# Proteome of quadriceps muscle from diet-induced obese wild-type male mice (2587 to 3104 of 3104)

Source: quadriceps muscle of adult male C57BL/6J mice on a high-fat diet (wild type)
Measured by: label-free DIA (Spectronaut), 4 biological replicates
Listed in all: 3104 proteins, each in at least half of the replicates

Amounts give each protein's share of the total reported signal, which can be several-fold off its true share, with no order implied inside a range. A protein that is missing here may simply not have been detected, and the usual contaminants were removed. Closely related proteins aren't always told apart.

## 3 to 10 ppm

| symbol | name |
| --- | --- |
| Ablim1 | Isoform of Q8K4G5, Actin-binding LIM protein 1 |
| Acss1 | Acetyl-coenzyme A synthetase 2-like, mitochondrial |
| Agap3 | Arf-GAP with GTPase, ANK repeat and PH domain-containing protein 3 |
| Ahnak2 | Isoform of Q3URZ6, AHNAK nucleoprotein 2 |
| Alad | Delta-aminolevulinic acid dehydratase |
| Arf4 | ADP-ribosylation factor 4 |
| Arl1 | ADP-ribosylation factor-like protein 1 |
| Asb14 | Ankyrin repeat and SOCS box protein 14 |
| Bag5 | BAG family molecular chaperone regulator 5 |
| Bcam | Basal cell adhesion molecule |
| Bicd2 | Protein bicaudal D homolog 2 |
| Cask | Peripheral plasma membrane protein CASK |
| Cbx1 | Chromobox protein homolog 1 |
| Cds2 | Phosphatidate cytidylyltransferase 2 |
| Chchd6 | MICOS complex subunit Mic25 |
| Chordc1 | Cysteine and histidine-rich domain-containing protein 1 |
| Coa7 | Cytochrome c oxidase assembly factor 7 |
| Coasy | Bifunctional coenzyme A synthase |
| Commd5 | Isoform of Q8R395, COMM domain-containing protein 5 |
| Cyp2d22 | Cytochrome P450 CYP2D22 |
| Cyp4f39 | Cytochrome P450, family 4, subfamily f, polypeptide 39 |
| Dars2 | Aspartate--tRNA ligase, mitochondrial |
| Dcaf6 | DDB1- and CUL4-associated factor 6 |
| Ddx42 | ATP-dependent RNA helicase DDX42 |
| Degs1 | Sphingolipid delta(4)-desaturase DES1 |
| Eif4h | Eukaryotic translation initiation factor 4H |
| Enpp1 | Ectonucleotide pyrophosphatase/phosphodiesterase family member 1 |
| Erlin2 | Erlin-2 |
| Fbxo6 | F-box only protein 6 |
| Fgf13 | Fibroblast growth factor 13 |
| G6pdx | Glucose-6-phosphate 1-dehydrogenase X |
| Gripap1 | GRIP1-associated protein 1 |
| Gspt1 | Eukaryotic peptide chain release factor GTP-binding subunit ERF3A |
| Herc4 | Probable E3 ubiquitin-protein ligase HERC4 |
| Hmga1 | High mobility group protein HMG-I/HMG-Y |
| Hnrnpc | Heterogeneous nuclear ribonucleoproteins C1/C2 |
| Hnrnpll | Heterogeneous nuclear ribonucleoprotein L-like |
| Kif1c | Kinesin-like protein KIF1C |
| Lamp2 | Lysosome-associated membrane glycoprotein 2 |
| Lrba | Lipopolysaccharide-responsive and beige-like anchor protein |
| Macroh2a2 | Core histone macro-H2A.2 |
| Man2a2 | Alpha-mannosidase 2x |
| Map7d1 | MAP7 domain-containing protein 1 |
| Mark3 | Isoform of Q03141, Non-specific serine/threonine protein kinase |
| Minpp1 | Multiple inositol polyphosphate phosphatase 1 |
| Mrpl40 | Large ribosomal subunit protein mL40 |
| Naa10 | N-alpha-acetyltransferase 10 |
| Ndufaf5 | Arginine-hydroxylase NDUFAF5, mitochondrial |
| Nln | Neurolysin, mitochondrial |
| Nup43 | Nucleoporin Nup43 |
| Nup98 | Nuclear pore complex protein Nup98-Nup96 |
| Optn | Optineurin |
| Palld | Palladin |
| Palmd | Isoform of Q9JHU2, Palmdelphin |
| Pcmtd1 | Protein-L-isoaspartate O-methyltransferase domain-containing protein 1 |
| Pdcd6 | Programmed cell death protein 6 |
| Pea15 | Astrocytic phosphoprotein PEA-15 |
| Pgm5 | Phosphoglucomutase-like protein 5 |
| Plcg1 | 1-phosphatidylinositol 4,5-bisphosphate phosphodiesterase gamma-1 |
| Pon1 | Serum paraoxonase/arylesterase 1 |
| Prkcd | Protein kinase C delta type |
| Prnp | Major prion protein |
| Prrc2c | Protein PRRC2C |
| Prx | Periaxin |
| Rap2c | Ras-related protein Rap-2c |
| Rbks | Ribokinase |
| Rcan1 | Calcipressin-1 |
| Rdh14 | Retinol dehydrogenase 14 |
| Rhot2 | Mitochondrial Rho GTPase 2 |
| Rpl3 | Large ribosomal subunit protein uL3 |
| Sco1 | Protein SCO1 homolog, mitochondrial |
| Sgta | Small glutamine-rich tetratricopeptide repeat-containing protein alpha |
| Sik3 | Serine/threonine-protein kinase SIK3 |
| Snap23 | Synaptosomal-associated protein 23 |
| Snx5 | Sorting nexin-5 |
| Spta1 | Spectrin alpha chain, erythrocytic 1 |
| Srp9 | Signal recognition particle 9 kDa protein |
| Srsf3 | Serine/arginine-rich splicing factor 3 |
| Ssr3 | Translocon-associated protein subunit gamma |
| Stt3b | Dolichyl-diphosphooligosaccharide--protein glycosyltransferase subunit STT3B |
| Swi5 | DNA repair protein SWI5 homolog |
| Tmx3 | Protein disulfide-isomerase TMX3 |
| Tpp1 | Tripeptidyl-peptidase 1 |
| Trappc4 | Trafficking protein particle complex subunit 4 |
| Txndc9 | Thioredoxin domain-containing protein 9 |
| Usp25 | Ubiquitin carboxyl-terminal hydrolase 25 |
| Vps18 | Vacuolar protein sorting-associated protein 18 homolog |
| Vps28 | Vacuolar protein sorting-associated protein 28 homolog |
| Wwp1 | NEDD4-like E3 ubiquitin-protein ligase WWP1 |
| Zfand1 | AN1-type zinc finger protein 1 |

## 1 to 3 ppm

| gene name | description |
| --- | --- |
| Aasdhppt | L-aminoadipate-semialdehyde dehydrogenase-phosphopantetheinyl transferase |
| Abcg2 | Broad substrate specificity ATP-binding cassette transporter ABCG2 |
| Abi3bp | ABI gene family, member 3 (NESH)-binding protein |
| Abraxas2 | BRISC complex subunit Abraxas 2 |
| Acin1 | Apoptotic chromatin condensation inducer in the nucleus |
| Acsf2 | Medium-chain acyl-CoA ligase ACSF2, mitochondrial |
| Agrn | Isoform of A2ASQ1, Agrin |
| Akr1d1 | Aldo-keto reductase family 1 member D1 |
| Akt1 | RAC-alpha serine/threonine-protein kinase |
| Aldh16a1 | Aldehyde dehydrogenase family 16 member A1 |
| Amot | Angiomotin |
| Ank1 | Ankyrin-1 |
| Aoc3 | Amine oxidase [copper-containing] 3 |
| Ap3d1 | AP-3 complex subunit delta-1 |
| Arf5 | ADP-ribosylation factor 5 |
| Arglu1 | Arginine and glutamate-rich protein 1 |
| Arhgef10l | Rho guanine nucleotide exchange factor 10-like protein |
| Arhgef11 | Isoform of Q68FM7, Rho guanine nucleotide exchange factor (GEF) 11 |
| Arih2 | E3 ubiquitin-protein ligase ARIH2 |
| Arpin | Arpin |
| Arrb1 | Beta-arrestin-1 |
| Arvcf | Splicing regulator ARVCF |
| Asah1 | Acid ceramidase |
| Atg5 | Autophagy protein 5 |
| Atp6v0d1 | V-type proton ATPase subunit d 1 |
| Atp6v1h | V-type proton ATPase subunit H |
| B3glct | Beta-1,3-glucosyltransferase |
| Bmp2k | BMP-2-inducible protein kinase |
| Bzw1 | eIF5-mimic protein 2 |
| C7 | Complement component C7 |
| Ca14 | Carbonic anhydrase 14 |
| Calb2 | Calretinin |
| Camsap1 | Calmodulin-regulated spectrin-associated protein 1 |
| Caprin1 | Caprin-1 |
| Casp7 | Caspase-7 |
| Castor2 | Cytosolic arginine sensor for mTORC1 subunit 2 |
| Cc2d1b | Coiled-coil and C2 domain-containing protein 1B |
| Ccdc22 | Coiled-coil domain-containing protein 22 |
| Ccdc51 | Mitochondrial potassium channel |
| Cd38 | ADP-ribosyl cyclase/cyclic ADP-ribose hydrolase 1 |
| Cd9 | CD9 antigen |
| Cdk5rap3 | CDK5 regulatory subunit-associated protein 3 |
| Celf2 | CUGBP Elav-like family member 2 |
| Ces1f | Carboxylesterase 1F |
| Cgn | Isoform of P59242, Myosin_tail_1 domain-containing protein |
| Chchd5 | Coiled-coil-helix-coiled-coil-helix domain-containing protein 5 |
| Chid1 | Chitinase domain-containing protein 1 |
| Ciao1 | Probable cytosolic iron-sulfur protein assembly protein CIAO1 |
| Ciapin1 | Anamorsin |
| Clip2 | CAP-Gly domain-containing linker protein 2 |
| Cmpk2 | UMP-CMP kinase 2, mitochondrial |
| Cnn1 | Calponin-1 |
| Col14a1 | Collagen alpha-1(XIV) chain |
| Copb1 | Coatomer subunit beta |
| Copg2 | Coatomer subunit gamma-2 |
| Cops8 | COP9 signalosome complex subunit 8 |
| Cr1l | Complement component receptor 1-like protein |
| Creld2 | Protein disulfide isomerase Creld2 |
| Csnk1d | Casein kinase I isoform delta |
| Csnk2b | Casein kinase II subunit beta |
| Ctnnbl1 | Beta-catenin-like protein 1 |
| Ctnnd1 | Catenin delta-1 |
| Cyp2d10 | Cytochrome P450 2D10 |
| Ddx18 | ATP-dependent RNA helicase DDX18 |
| Ddx46 | Probable ATP-dependent RNA helicase DDX46 |
| Dgkz | Isoform of Q80UP3, Diacylglycerol kinase |
| Dhrs7b | Dehydrogenase/reductase SDR family member 7B |
| Dhx29 | ATP-dependent RNA helicase DHX29 |
| Dnajc1 | DnaJ homolog subfamily C member 1 |
| Dnajc10 | DnaJ homolog subfamily C member 10 |
| Dnajc2 | DnaJ homolog subfamily C member 2 |
| Dtymk | Thymidylate kinase |
| Dync1i1 | Cytoplasmic dynein 1 intermediate chain 1 |
| Echdc1 | Ethylmalonyl-CoA decarboxylase |
| Eftud2 | 116 kDa U5 small nuclear ribonucleoprotein component |
| Eif2s3y | Eukaryotic translation initiation factor 2 subunit 3, Y-linked |
| Eif3b | Eukaryotic translation initiation factor 3 subunit B |
| Eif3f | Eukaryotic translation initiation factor 3 subunit F |
| Eif3g | Eukaryotic translation initiation factor 3 subunit G |
| Eif4a3 | Eukaryotic initiation factor 4A-III |
| Eipr1 | EARP and GARP complex-interacting protein 1 |
| Elac2 | Zinc phosphodiesterase ELAC protein 2 |
| Emd | Emerin |
| Eps15l1 | Epidermal growth factor receptor substrate 15-like 1 |
| Erc2 | ERC protein 2 |
| Exog | Nuclease EXOG, mitochondrial |
| Exosc10 | Exosome complex component 10 |
| Exosc7 | Exosome complex exonuclease RRP42 |
| Faf2 | FAS-associated factor 2 |
| Fam120b | Constitutive coactivator of peroxisome proliferator-activated receptor gamma |
| Fam136a | Protein FAM136A |
| Farp1 | FERM, ARHGEF and pleckstrin domain-containing protein 1 |
| Fcho2 | F-BAR domain only protein 2 |
| Fkbpl | FK506-binding protein-like |
| Flii | Protein flightless-1 homolog |
| Fmo5 | Flavin-containing monooxygenase 5 |
| Fn3krp | Ketosamine-3-kinase |
| Fntb | Isoform of Q8K2I1, Protein farnesyltransferase subunit beta |
| Fv1 | Friend virus susceptibility protein 1 |
| Gaa | Lysosomal alpha-glucosidase |
| Gad2 | Glutamate decarboxylase 2 |
| Galt | Galactose-1-phosphate uridylyltransferase |
| Gga2 | ADP-ribosylation factor-binding protein GGA2 |
| Glrx2 | Glutaredoxin-2, mitochondrial |
| Glyat | Glycine N-acyltransferase |
| Gmfb | Glia maturation factor beta |
| Gnas | Guanine nucleotide-binding protein G(s) subunit alpha isoforms XLas |
| Gpsm2 | G-protein-signaling modulator 2 |
| Gramd4 | GRAM domain-containing protein 4 |
| Grb14 | Growth factor receptor-bound protein 14 |
| Grsf1 | G-rich sequence factor 1 |
| Gstt3 | Glutathione S-transferase theta-3 |
| Gtf2i | General transcription factor II-I |
| Gtpbp1 | GTP-binding protein 1 |
| Gusb | Beta-glucuronidase |
| H1-5 | Histone H1.5 |
| Haao | 3-hydroxyanthranilate 3,4-dioxygenase |
| Hacd3 | Very-long-chain (3R)-3-hydroxyacyl-CoA dehydratase 3 |
| Haghl | Hydroxyacylglutathione hydrolase-like protein |
| Hal | Histidine ammonia-lyase |
| Hectd1 | E3 ubiquitin-protein ligase HECTD1 |
| Helz | Probable helicase with zinc finger domain |
| Hexa | Beta-hexosaminidase subunit alpha |
| Hexb | Beta-hexosaminidase subunit beta |
| Hlcs | Biotin--protein ligase |
| Hnrnpul1 | Heterogeneous nuclear ribonucleoprotein U-like protein 1 |
| Hp1bp3 | Heterochromatin protein 1-binding protein 3 |
| Hsdl1 | Inactive hydroxysteroid dehydrogenase-like protein 1 |
| Hspa4l | Heat shock 70 kDa protein 4L |
| Htra1 | Serine protease HTRA1 |
| Htra2 | Serine protease HTRA2, mitochondrial |
| Idi1 | Isopentenyl-diphosphate Delta-isomerase 1 |
| Ifi204 | Interferon-activable protein 204 |
| Igbp1 | Immunoglobulin-binding protein 1 |
| Igf2r | Cation-independent mannose-6-phosphate receptor |
| Ints4 | Integrator complex subunit 4 |
| Ipo9 | Isoform of Q91YE6, Importin N-terminal domain-containing protein |
| Iqsec1 | Isoform of Q8R0S2, SEC7 domain-containing protein |
| Iqsec3 | IQ motif and SEC7 domain-containing protein 3 |
| Irgm2 | Immunity-related GTPase family M protein 2 |
| Jagn1 | Protein jagunal homolog 1 |
| Klc4 | Kinesin light chain 4 |
| Kpna1 | Importin subunit alpha-5 |
| Lamtor3 | Ragulator complex protein LAMTOR3 |
| Lims2 | LIM and senescent cell antigen-like-containing domain protein 2 |
| Lrrc39 | Leucine-rich repeat-containing protein 39 |
| Lyplal1 | Lysophospholipase-like protein 1 |
| Lyrm4 | LYR motif-containing protein 4 |
| Mapk3 | Mitogen-activated protein kinase 3 |
| Mark2 | Serine/threonine-protein kinase MARK2 |
| Mbl1 | Mannose-binding protein A |
| Mcfd2 | Multiple coagulation factor deficiency protein 2 homolog |
| Mfap1a/Mfap1b | Microfibrillar-associated protein 1A |
| Mfge8 | Lactadherin |
| MGI:2140466 | Uncharacterized protein C1orf50 homolog |
| Mmaa | Methylmalonic aciduria type A homolog, mitochondrial |
| Mogs | Mannosyl-oligosaccharide glucosidase |
| Mon2 | Protein MON2 homolog |
| Mrpl41 | Large ribosomal subunit protein mL41 |
| Mrpl58 | Large ribosomal subunit protein mL62 |
| Mrps12 | Small ribosomal subunit protein uS12m |
| Mrps16 | Small ribosomal subunit protein bS16m |
| Mrps30 | Large ribosomal subunit protein mL65 |
| Mrps31 | Small ribosomal subunit protein mS31 |
| Mrps34 | Small ribosomal subunit protein mS34 |
| Mtnd1 | NADH-ubiquinone oxidoreductase chain 1 |
| Mttp | Microsomal triglyceride transfer protein large subunit |
| Mup14 | Isoform of A2CEK7, Lipocln_cytosolic_FA-bd_dom domain-containing protein |
| Mvk | Mevalonate kinase |
| Nars2 | Asparaginyl-tRNA synthetase |
| Nbea | Neurobeachin |
| Nck1 | SH2/SH3 adapter protein Nck1 |
| Nck2 | Cytoplasmic protein NCK2 |
| Nfia | Isoform of Q02780, Nuclear factor 1 |
| Nfic | Nuclear factor 1 C-type |
| Nfix | Nuclear factor 1 X-type |
| Nherf2 | Na(+)/H(+) exchange regulatory cofactor NHE-RF2 |
| Nkiras2 | NF-kappa-B inhibitor-interacting Ras-like protein 2 |
| Nrbf2 | Nuclear receptor-binding factor 2 |
| Nrbp1 | Nuclear receptor-binding protein |
| Ntmt1 | N-terminal Xaa-Pro-Lys N-methyltransferase 1 |
| Nubpl | Iron-sulfur cluster transfer protein NUBPL |
| Nudt12 | NAD-capped RNA hydrolase NUDT12 |
| Nup153 | Nuclear pore complex protein Nup153 |
| Nup88 | Nuclear pore complex protein Nup88 |
| Ogfod1 | Prolyl 3-hydroxylase OGFOD1 |
| Ogfr | Opioid growth factor receptor |
| Osbpl10 | Oxysterol-binding protein-related protein 10 |
| Osbpl1a | Oxysterol-binding protein-related protein 1 |
| Osbpl9 | Oxysterol-binding protein-related protein 9 |
| Oxsm | 3-oxoacyl-[acyl-carrier-protein] synthase, mitochondrial |
| P01644 | Ig kappa chain V-V region HP R16.7 |
| Palm | Paralemmin-1 |
| Paox | Peroxisomal N(1)-acetyl-spermine/spermidine oxidase |
| Parp9 | Protein mono-ADP-ribosyltransferase PARP9 |
| Pde12 | 2',5'-phosphodiesterase 12 |
| Pdlim4 | PDZ and LIM domain protein 4 |
| Pdzd4 | PDZ domain-containing protein 4 |
| Pf4 | Platelet factor 4 |
| Pi4kb | Phosphatidylinositol 4-kinase beta |
| Pipox | Peroxisomal sarcosine oxidase |
| Pitpnb | Phosphatidylinositol transfer protein beta isoform |
| Pkp4 | Plakophilin-4 |
| Plcb4 | 1-phosphatidylinositol 4,5-bisphosphate phosphodiesterase |
| Plin3 | Perilipin-3 |
| Plxna1 | Plexin-A1 |
| Ppfibp1 | Liprin-beta-1 |
| Ppm1g | Protein phosphatase 1G |
| Ppm1l | Protein phosphatase 1L |
| Ppp1r1a | Protein phosphatase 1 regulatory subunit 1A |
| Ppp6r1 | Serine/threonine-protein phosphatase 6 regulatory subunit 1 |
| Prkce | Protein kinase C epsilon type |
| Prkg1 | cGMP-dependent protein kinase 1 |
| Prpf6 | Pre-mRNA-processing factor 6 |
| Psmb8 | Proteasome subunit beta type-8 |
| Ptpn12 | Tyrosine-protein phosphatase non-receptor type 12 |
| Puf60 | Poly(U)-binding-splicing factor PUF60 |
| Q6PIU9 | Uncharacterized protein FLJ45252 homolog |
| Qki | KH domain-containing RNA-binding protein QKI |
| Qrich1 | Transcriptional regulator QRICH1 |
| Qrsl1 | Glutamyl-tRNA(Gln) amidotransferase subunit A, mitochondrial |
| Rab1a | Ras-related protein Rab-1A |
| Rab3a | Ras-related protein Rab-3A |
| Rabgap1 | Rab GTPase-activating protein 1 |
| Rars2 | Probable arginine--tRNA ligase, mitochondrial |
| Rbm8a | RNA-binding protein 8A |
| Rigi | Antiviral innate immune response receptor RIG-I |
| Rmnd5a | E3 ubiquitin-protein ligase RMND5A |
| Rnf10 | E3 ubiquitin-protein ligase RNF10 |
| Rnf181 | E3 ubiquitin-protein ligase RNF181 |
| Rock1 | Rho-associated protein kinase 1 |
| Rpap3 | RNA polymerase II-associated protein 3 |
| Rps6ka1 | Ribosomal protein S6 kinase alpha-1 |
| Rptor | Regulatory-associated protein of mTOR |
| Rrp1 | Ribosomal RNA processing protein 1 homolog A |
| Rrp12 | RRP12-like protein |
| Scarb2 | Lysosome membrane protein 2 |
| Scd2 | Stearoyl-CoA desaturase 2 |
| Scfd1 | Sec1 family domain-containing protein 1 |
| Scly | Selenocysteine lyase |
| Scrn1 | Secernin-1 |
| Sec14l2 | SEC14-like protein 2 |
| Sec16a | Protein transport protein Sec16A |
| Sec24b | Sec24-related gene family, member B (S. cerevisiae) |
| Sec61g | Protein transport protein Sec61 subunit gamma |
| Serpina6 | Corticosteroid-binding globulin |
| Sf3a1 | Splicing factor 3A subunit 1 |
| Sh2b1 | SH2B adapter protein 1 |
| Shisa4 | Protein shisa-4 |
| Sipa1l1 | Signal-induced proliferation-associated 1-like protein 1 |
| Slc26a6 | Solute carrier family 26 member 6 |
| Slc33a1 | Acetyl-coenzyme A transporter 1 |
| Slc8a3 | Sodium/calcium exchanger 3 |
| Slk | STE20-like serine/threonine-protein kinase |
| Smap | Small acidic protein |
| Smap1 | Stromal membrane-associated protein 1 |
| Smyd3 | Histone-lysine N-methyltransferase SMYD3 |
| Snapin | SNARE-associated protein Snapin |
| Snrnp200 | U5 small nuclear ribonucleoprotein 200 kDa helicase |
| Snrpb/Snrpn | Small nuclear ribonucleoprotein-associated protein B |
| Snx1 | Isoform of Q9WV80, Sorting nexin-1 |
| Snx18 | Isoform of Q91ZR2, Sorting nexin |
| Spg21 | Maspardin |
| Spg7 | Mitochondrial inner membrane m-AAA protease component paraplegin |
| Sri | Sorcin |
| Srsf5 | Serine/arginine-rich splicing factor 5 |
| Stk38l | Serine/threonine-protein kinase 38-like |
| Strn | Striatin |
| Strn3 | Striatin-3 |
| Stub1 | E3 ubiquitin-protein ligase CHIP |
| Stx4 | Syntaxin-4 |
| Sumf1 | Formylglycine-generating enzyme |
| Sumo1 | Small ubiquitin-related modifier 1 |
| Svs2 | Seminal vesicle secretory protein 2 |
| Sync | Syncoilin |
| Tceal5 | Transcription elongation factor A protein-like 5 |
| Tcerg1 | Transcription elongation regulator 1 |
| Tdrd3 | Tudor domain-containing protein 3 |
| Tex2 | Testis-expressed protein 2 |
| Tfam | Transcription factor A, mitochondrial |
| Timp2 | Metalloproteinase inhibitor 2 |
| Tinagl1 | Tubulointerstitial nephritis antigen-like |
| Tmed2 | Isoform of Q9R0Q3, GOLD domain-containing protein |
| Tmem33 | Transmembrane protein 33 |
| Tmem38b | Trimeric intracellular cation channel type B |
| Tnfaip8 | Tumor necrosis factor alpha-induced protein 8 |
| Tnfrsf21 | Tumor necrosis factor receptor superfamily member 21 |
| Tnpo2 | Transportin-2 |
| Tnpo3 | Transportin-3 |
| Tns2 | Tensin-2 |
| Tprg1l | Tumor protein p63-regulated gene 1-like protein |
| Trabd | TraB domain-containing protein |
| Trappc10 | Trafficking protein particle complex subunit 10 |
| Trim2 | Tripartite motif-containing protein 2 |
| Tubb4a | Tubulin beta-4A chain |
| Tubgcp3 | Gamma-tubulin complex component 3 |
| Txnrd3 | Thioredoxin reductase 3 |
| U2af2 | Splicing factor U2AF 65 kDa subunit |
| Ube3c | Ubiquitin-protein ligase E3C |
| Ubl4a | Ubiquitin-like protein 4A |
| Ubtf | Nucleolar transcription factor 1 |
| Ufl1 | E3 UFM1-protein ligase 1 |
| Ugt2a3 | UDP-glucuronosyltransferase 2A3 |
| Ugt2b5 | Isoform of P17717, UDP-glucuronosyltransferase |
| Uhrf1bp1 | Chorein_N domain-containing protein |
| Umps | Uridine 5'-monophosphate synthase |
| Urgcp | Up-regulator of cell proliferation |
| Urod | Uroporphyrinogen decarboxylase |
| Vasp | Vasodilator-stimulated phosphoprotein |
| Vps13c | Intermembrane lipid transfer protein VPS13C |
| Vps26c | Vacuolar protein sorting-associated protein 26C |
| Washc4 | WASH complex subunit 4 |
| Wdr82 | WD repeat-containing protein 82 |
| Ybx3 | Y-box-binding protein 3 |
| Zbtb20 | Zinc finger and BTB domain-containing protein 20 |
| Zfand6 | AN1-type zinc finger protein 6 |

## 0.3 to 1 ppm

| gene | protein name |
| --- | --- |
| 2900026A02Rik | Isoform of Q8BRV5, Tankyrase_bdg_C domain-containing protein |
| Aadat | Kynurenine/alpha-aminoadipate aminotransferase, mitochondrial |
| Abhd6 | Monoacylglycerol lipase ABHD6 |
| Aftph | Aftiphilin |
| Ak4 | Adenylate kinase 4, mitochondrial |
| Akap9 | Isoform of Q70FJ1, PACT_coil_coil domain-containing protein |
| App | Amyloid-beta precursor protein |
| Arl6ip1 | ADP-ribosylation factor-like protein 6-interacting protein 1 |
| Asb2 | Ankyrin repeat and SOCS box protein 2 |
| Aspm | Abnormal spindle-like microcephaly-associated protein homolog |
| Atl3 | Atlastin-3 |
| Cbr3 | Carbonyl reductase [NADPH] 3 |
| Ccdc97 | Coiled-coil domain-containing protein 97 |
| Cd2ap | CD2-associated protein |
| Cdc42bpa | Serine/threonine-protein kinase MRCK alpha |
| Cenpv | Centromere protein V |
| Chp1 | Calcineurin B homologous protein 1 |
| Cnnm3 | Metal transporter CNNM3 |
| Cotl1 | Coactosin-like protein |
| Cutc | Copper homeostasis protein cutC homolog |
| Exoc6 | Isoform of Q8R313, Exocyst complex component |
| Fastkd2 | FAST kinase domain-containing protein 2, mitochondrial |
| Ggps1 | Geranylgeranyl pyrophosphate synthase |
| Ggt7 | Glutathione hydrolase 7 |
| Ghdc | GH3 domain-containing protein |
| Gid8 | Glucose-induced degradation protein 8 homolog |
| Git1 | ARF GTPase-activating protein GIT1 |
| Gm4788 | Predicted gene 4788 |
| Golgb1 | Golgi autoantigen, golgin subfamily b, macrogolgin 1 |
| Gpat4 | Glycerol-3-phosphate acyltransferase 4 |
| Gpbp1 | Vasculin |
| Grcc10 | Protein C10 |
| Gys2 | Glycogen [starch] synthase, liver |
| H2ac20 | Histone H2A type 2-C |
| Hdac2 | Histone deacetylase 2 |
| Hdgfl3 | Hepatoma-derived growth factor-related protein 3 |
| Hm13 | Signal peptide peptidase |
| Iba57 | Iron-sulfur cluster assembly factor IBA57, mitochondrial |
| Ibtk | Inhibitor of Bruton tyrosine kinase |
| Isoc2a | Isochorismatase domain-containing protein 2A |
| Jpt2 | Jupiter microtubule associated homolog 2 |
| Kif13b | Kinesin family member 13B |
| Kifbp | KIF-binding protein |
| Larp1b | HTH La-type RNA-binding domain-containing protein |
| Map1s | Microtubule-associated protein 1S |
| Matk | Megakaryocyte-associated tyrosine-protein kinase |
| Mesd | LRP chaperone MESD |
| Mov10 | Putative helicase MOV-10 |
| Mrpl47 | Large ribosomal subunit protein uL29m |
| Myo1b | Isoform of P46735, Myo1b protein |
| Naa16 | N-alpha-acetyltransferase 16, NatA auxiliary subunit |
| Ncor2 | Nuclear receptor corepressor 2 |
| Nedd4l | E3 ubiquitin-protein ligase NEDD4-like |
| Nf1 | Neurofibromin |
| Nob1 | RNA-binding protein NOB1 |
| Nono | Non-POU domain-containing octamer-binding protein |
| Nucb2 | Nucleobindin-2 |
| Nudcd3 | NudC domain-containing protein 3 |
| Numb | Protein numb homolog |
| Papss2 | Bifunctional 3'-phosphoadenosine 5'-phosphosulfate synthase 2 |
| Pcif1 | mRNA (2'-O-methyladenosine-N(6)-)-methyltransferase |
| Pdcd11 | Protein RRP5 homolog |
| Pde4dip | Isoform of Q80YT7, Olduvai domain-containing protein |
| Pet117 | Protein PET117 homolog, mitochondrial |
| Pik3cb | Phosphatidylinositol 4,5-bisphosphate 3-kinase catalytic subunit beta isoform |
| Pip4k2c | Phosphatidylinositol 5-phosphate 4-kinase type-2 gamma |
| Plxnd1 | Plexin-D1 |
| Poglut3 | Protein O-glucosyltransferase 3 |
| Ppm1f | Protein phosphatase 1F |
| Prkab1 | 5'-AMP-activated protein kinase subunit beta-1 |
| Prrc2a | Protein PRRC2A |
| Rab8a | Ras-related protein Rab-8A |
| Rbis | Ribosomal biogenesis factor |
| Rps6kb2 | Ribosomal protein S6 kinase beta-2 |
| Rtf2 | Replication termination factor 2 |
| Sec61a1 | Protein transport protein Sec61 subunit alpha isoform 1 |
| Slc30a1 | Proton-coupled zinc antiporter SLC30A1 |
| Slc35d1 | Nucleotide sugar transporter SLC35D1 |
| Smarcd3 | SWI/SNF-related matrix-associated actin-dependent regulator of chromatin subfamily D member 3 |
| Sos2 | Son of sevenless homolog 2 |
| Spryd7 | SPRY domain-containing protein 7 |
| Srpk1 | SRSF protein kinase 1 |
| Top3b | DNA topoisomerase 3-beta-1 |
| Tra2b | Transformer-2 protein homolog beta |
| Trim25 | E3 ubiquitin/ISG15 ligase TRIM25 |
| Trip10 | Cdc42-interacting protein 4 |
| Ubap2l | Ubiquitin-associated protein 2-like |
| Wdtc1 | WD and tetratricopeptide repeats protein 1 |
| Xylb | Xylulose kinase |
| Ythdf1 | YTH domain-containing family protein 1 |
| Zfyve1 | Zinc finger FYVE domain-containing protein 1 |
| Zpr1 | Zinc finger protein ZPR1 |
| Zyx | Zyxin |

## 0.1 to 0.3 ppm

| gene | description |
| --- | --- |
| Abcb11 | Bile salt export pump |
| Aldh18a1 | Delta-1-pyrroline-5-carboxylate synthase |
| Commd2 | COMM domain-containing protein 2 |
| Csnk1g3 | Isoform of Q8C4X2, Non-specific serine/threonine protein kinase |
| Ewsr1 | RNA-binding protein EWS |
| Fam120c | Constitutive coactivator of PPAR-gamma-like protein 2 |
| Glyr1 | Isoform of Q922P9, Glyoxylate reductase 1 homolog |
| Golga2 | Isoform of Q921M4, Golgin subfamily A member 2 |
| Nemf | Ribosome quality control complex subunit NEMF |
| Ptbp3 | Polypyrimidine tract-binding protein 3 |
| Rfc1 | Replication factor C subunit 1 |
| Seh1l | Nucleoporin SEH1 |
| Srsf11 | RRM domain-containing protein |
| Tbl1xr1 | F-box-like/WD repeat-containing protein TBL1XR1 |
| Trrap | Isoform of Q80YV3, Transformation/transcription domain-associated protein |

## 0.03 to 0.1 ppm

| gene | name |
| --- | --- |
| Eif6 | Eukaryotic translation initiation factor 6 |
| Morf4l1 | Mortality factor 4-like protein 1 |
| Serpind1 | Heparin cofactor 2 |

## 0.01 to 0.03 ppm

| symbol | protein |
| --- | --- |
| Itm2b | Integral membrane protein 2B |